== Felis catus A0ABI8A408 Coronin ==

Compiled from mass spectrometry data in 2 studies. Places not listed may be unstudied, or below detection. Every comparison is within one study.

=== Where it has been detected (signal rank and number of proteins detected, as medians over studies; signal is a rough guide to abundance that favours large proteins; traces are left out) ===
renal medulla | no. 670 of 2400 (1 study)
renal cortex | no. 840 of 2600 (1 study)
brain | no. 790 of 1300 (1 study)